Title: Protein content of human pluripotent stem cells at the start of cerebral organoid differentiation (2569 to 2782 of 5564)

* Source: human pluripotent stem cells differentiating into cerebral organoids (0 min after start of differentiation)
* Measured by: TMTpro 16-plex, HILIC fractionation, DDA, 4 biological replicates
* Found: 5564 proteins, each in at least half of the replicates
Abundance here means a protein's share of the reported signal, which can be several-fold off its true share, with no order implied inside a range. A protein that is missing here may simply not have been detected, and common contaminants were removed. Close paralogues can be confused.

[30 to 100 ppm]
gene name	name
AARSD1	Alanyl-tRNA editing protein Aarsd1
ABHD10	Palmitoyl-protein thioesterase ABHD10, mitochondrial
ACTR10	Actin-related protein 10
ADPRS	ADP-ribosylhydrolase ARH3
AFG2A	ATPase family gene 2 protein homolog A
AIDA	Axin interactor, dorsalization-associated protein
AKAP8L	A-kinase anchor protein 8-like
ALG2	Alpha-1,3/1,6-mannosyltransferase ALG2
ANKMY2	Ankyrin repeat and MYND domain-containing protein 2
ANKZF1	tRNA endonuclease ANKZF1
ANOS1	Anosmin-1
ARAP1	Arf-GAP with Rho-GAP domain, ANK repeat and PH domain-containing protein 1
ARFGAP1	ADP-ribosylation factor GTPase-activating protein 1
ARMC1	Armadillo repeat-containing protein 1
ARMCX1	Armadillo repeat-containing X-linked protein 1
AS3MT	Arsenite methyltransferase
ATAD1	Outer mitochondrial transmembrane helix translocase
ATG4B	Cysteine protease ATG4B
ATP5F1E/ATP5F1EP2	ATP synthase F(1) complex subunit epsilon, mitochondrial
ATPAF1	ATP synthase mitochondrial F1 complex assembly factor 1
AURKA	Aurora kinase A
BIN1	Myc box-dependent-interacting protein 1
BPHL	Serine hydrolase BPHL
BRAF	Serine/threonine-protein kinase B-raf
BSDC1	BSD domain-containing protein 1
C19orf53	Leydig cell tumor 10 kDa protein homolog
CAPG	Macrophage-capping protein
CCNB2	G2/mitotic-specific cyclin-B2
CCS	Copper chaperone for superoxide dismutase
CCZ1B/CCZ1	Vacuolar fusion protein CCZ1 homolog B
CDC16	Cell division cycle protein 16 homolog
CDC40	Pre-mRNA-processing factor 17
CELF2	CUGBP Elav-like family member 2
CENPV	Centromere protein V
CFL2	Cofilin-2
CHEK2	Serine/threonine-protein kinase Chk2
CHM	Rab proteins geranylgeranyltransferase component A 1
CLNS1A	Methylosome subunit pICln
CMBL	Carboxymethylenebutenolidase homolog
CNOT10	CCR4-NOT transcription complex subunit 10
COA3	Cytochrome c oxidase assembly factor 3 homolog, mitochondrial
COIL	Coilin
CTCF	Transcriptional repressor CTCF
CTSA	Lysosomal protective protein
CTSV	Cathepsin L2
CTTNBP2NL	CTTNBP2 N-terminal-like protein
CYTH2/CYTH3/CYTH1	Cytohesin-2
DBR1	Lariat debranching enzyme
DBT	Lipoamide acyltransferase component of branched-chain alpha-keto acid dehydrogenase complex, mitochondrial
DCX	Neuronal migration protein doublecortin
DHPS	Deoxyhypusine synthase
DHRS4/DHRS4L2	Dehydrogenase/reductase SDR family member 4
DHRS7	Dehydrogenase/reductase SDR family member 7
DHX16	Pre-mRNA-splicing factor ATP-dependent RNA helicase DHX16
DHX8	ATP-dependent RNA helicase DHX8
DIABLO	Diablo IAP-binding mitochondrial protein
DLGAP4	Disks large-associated protein 4
DNAAF10	Dynein axonemal assembly factor 10
DNAJC13	DnaJ homolog subfamily C member 13
EIF2B2	Translation initiation factor eIF2B subunit beta
EIF2B3	Translation initiation factor eIF2B subunit gamma
EMC8	ER membrane protein complex subunit 8
ERAL1	GTPase Era, mitochondrial
ERAP1	Endoplasmic reticulum aminopeptidase 1
ERCC2	General transcription and DNA repair factor IIH helicase subunit XPD
ERGIC1	Endoplasmic reticulum-Golgi intermediate compartment protein 1
EXOSC2	Exosome complex component RRP4
FBXO22	F-box only protein 22
FKBP1A	Peptidyl-prolyl cis-trans isomerase FKBP1A
FNTA	Protein farnesyltransferase/geranylgeranyltransferase type-1 subunit alpha
FSD1	Fibronectin type III and SPRY domain-containing protein 1
GABARAP	Gamma-aminobutyric acid receptor-associated protein
GAP43	Neuromodulin
GCLM	Glutamate--cysteine ligase regulatory subunit
GFUS	GDP-L-fucose synthase
GINS3	DNA replication complex GINS protein PSF3
GMPR2	GMP reductase 2
GREB1L	GREB1-like protein
GSK3A	Glycogen synthase kinase-3 alpha
GSTK1	Glutathione S-transferase kappa 1
GTF2E2	Transcription initiation factor IIE subunit beta
GULP1	PTB domain-containing engulfment adapter protein 1
HAUS1	HAUS augmin-like complex subunit 1
HDAC3	Histone deacetylase 3
HDAC6	Protein deacetylase HDAC6
HDHD2	Haloacid dehalogenase-like hydrolase domain-containing protein 2
HMGCL	Hydroxymethylglutaryl-CoA lyase, mitochondrial
HSDL1	Inactive hydroxysteroid dehydrogenase-like protein 1
IGBP1	Immunoglobulin-binding protein 1
ISY1	Pre-mRNA-splicing factor ISY1 homolog
KLHDC4	Kelch domain-containing protein 4
KRI1	Protein KRI1 homolog
KRR1	KRR1 small subunit processome component homolog
KRT7	Keratin, type II cytoskeletal 7
LEO1	RNA polymerase-associated protein LEO1
LHX5	LIM/homeobox protein Lhx5
LSM1	U6 snRNA-associated Sm-like protein LSm1
LSM8	U6 snRNA-associated Sm-like protein LSm8
MAP1A	Microtubule-associated protein 1A
MAP7D3	MAP7 domain-containing protein 3
MAPK14	Mitogen-activated protein kinase 14
MAPK3	Mitogen-activated protein kinase 3
MCFD2	Multiple coagulation factor deficiency protein 2
METTL13	eEF1A lysine and N-terminal methyltransferase
MGA	MAX gene-associated protein
MGMT	Methylated-DNA--protein-cysteine methyltransferase
MINPP1	Multiple inositol polyphosphate phosphatase 1
MPHOSPH6	M-phase phosphoprotein 6
MRPL44	Large ribosomal subunit protein mL44
MRPL48	Large ribosomal subunit protein mL48
MRPS18A	Large ribosomal subunit protein mL66
MRPS2	Small ribosomal subunit protein uS2m
MSI2	RNA-binding protein Musashi homolog 2
MSMO1	Methylsterol monooxygenase 1
MTX2	Metaxin-2
MVD	Diphosphomevalonate decarboxylase
NDUFA13	NADH dehydrogenase [ubiquinone] 1 alpha subcomplex subunit 13
NDUFA8	NADH dehydrogenase [ubiquinone] 1 alpha subcomplex subunit 8
NDUFB4	NADH dehydrogenase [ubiquinone] 1 beta subcomplex subunit 4
NDUFC2/NDUFC2-KCTD14	NADH dehydrogenase [ubiquinone] 1 subunit C2
NELFE	Negative elongation factor E
NIPSNAP2	Protein NipSnap homolog 2
NLE1	Notchless protein homolog 1
NMD3	60S ribosomal export protein NMD3
NOP9	Nucleolar protein 9
NT5C2	Cytosolic purine 5'-nucleotidase
NUCKS1	Nuclear ubiquitous casein and cyclin-dependent kinase substrate 1
NUSAP1	Nucleolar and spindle-associated protein 1
PANK4	4'-phosphopantetheine phosphatase
PARD6B	Partitioning defective 6 homolog beta
PAXX	Protein PAXX
PCYT1B	Choline-phosphate cytidylyltransferase B
PDCD4	Programmed cell death protein 4
PDE12	2',5'-phosphodiesterase 12
PDHX	Pyruvate dehydrogenase protein X component, mitochondrial
PLOD3	Multifunctional procollagen lysine hydroxylase and glycosyltransferase LH3
PLPBP	Pyridoxal phosphate homeostasis protein
PNO1	RNA-binding protein PNO1
POFUT1	GDP-fucose protein O-fucosyltransferase 1
POGLUT2	Protein O-glucosyltransferase 2
POLD2	DNA polymerase delta subunit 2
POLR1C	DNA-directed RNA polymerases I and III subunit RPAC1
POLR2H	DNA-directed RNA polymerases I, II, and III subunit RPABC3
POLR3G	DNA-directed RNA polymerase III subunit RPC7
PPIL1	Peptidyl-prolyl cis-trans isomerase-like 1
PPP1R10	Serine/threonine-protein phosphatase 1 regulatory subunit 10
PPP2R1B	Serine/threonine-protein phosphatase 2A 65 kDa regulatory subunit A beta isoform
PPP2R5E	Serine/threonine-protein phosphatase 2A 56 kDa regulatory subunit epsilon isoform
PRKAG1	5'-AMP-activated protein kinase subunit gamma-1
PRKCI	Protein kinase C iota type
PRKRA	Interferon-inducible double-stranded RNA-dependent protein kinase activator A
PRPF38B	Pre-mRNA-splicing factor 38B
PRPF39	Pre-mRNA-processing factor 39
PTRHD1	Putative peptidyl-tRNA hydrolase PTRHD1
PURB	Transcriptional regulator protein Pur-beta
PXN	Paxillin
QTRT2	Queuine tRNA-ribosyltransferase accessory subunit 2
RASA1	Ras GTPase-activating protein 1
RBBP5	Retinoblastoma-binding protein 5
RBM15B	Putative RNA-binding protein 15B
RBPJ	Recombining binding protein suppressor of hairless
RCC1	Regulator of chromosome condensation
REEP5	Receptor expression-enhancing protein 5
RIDA	2-iminobutanoate/2-iminopropanoate deaminase
RIOK2	Serine/threonine-protein kinase RIO2
RNF138	E3 ubiquitin-protein ligase RNF138
RPL29	Large ribosomal subunit protein eL29
RPL32	Large ribosomal subunit protein eL32
RPL7L1	Ribosomal protein uL30-like
RPP30	Ribonuclease P protein subunit p30
RRP15	RRP15-like protein
RSRC2	Arginine/serine-rich coiled-coil protein 2
SCO1	Protein SCO1 homolog, mitochondrial
SDF4	45 kDa calcium-binding protein
SEC62	Translocation protein SEC62
SEPTIN10	Septin-10
SEPTIN8	Septin-8
SH3BP4	SH3 domain-binding protein 4
SLC25A4	ADP/ATP translocase 1
SLC2A3/SLC2A14	Solute carrier family 2, facilitated glucose transporter member 3
SLC7A1	High affinity cationic amino acid transporter 1
SMC5	Structural maintenance of chromosomes protein 5
SNX9	Sorting nexin-9
SOAT1	Sterol O-acyltransferase 1
SPC24	Kinetochore protein Spc24
SPTLC2	Serine palmitoyltransferase 2
SRM	Spermidine synthase
SRPK2	SRSF protein kinase 2
STX18	Syntaxin-18
SURF6	Surfeit locus protein 6
TATDN1	Deoxyribonuclease TATDN1
TAX1BP3	Tax1-binding protein 3
TBC1D13	TBC1 domain family member 13
TERF2	Telomeric repeat-binding factor 2
THOC3	THO complex subunit 3
TIMM10	Mitochondrial import inner membrane translocase subunit Tim10
TIPRL	TIP41-like protein
TMED4	Transmembrane emp24 domain-containing protein 4
TOMM5	Mitochondrial import receptor subunit TOM5 homolog
TOX4	TOX high mobility group box family member 4
TP53RK	EKC/KEOPS complex subunit TP53RK
TPMT	Thiopurine S-methyltransferase
TPP1	Tripeptidyl-peptidase 1
TRMT1L	tRNA (guanine(27)-N(2))-dimethyltransferase
TST	Thiosulfate sulfurtransferase
TTC19	Tetratricopeptide repeat protein 19, mitochondrial
TYMS	Thymidylate synthase
UAP1	UDP-N-acetylhexosamine pyrophosphorylase
UBA5	Ubiquitin-like modifier-activating enzyme 5
UBE2A	Ubiquitin-conjugating enzyme E2 A
UBE4A	Ubiquitin conjugation factor E4 A
UCHL3	Ubiquitin carboxyl-terminal hydrolase isozyme L3
WDFY1	WD repeat and FYVE domain-containing protein 1
ZNF622	Cytoplasmic 60S subunit biogenesis factor ZNF622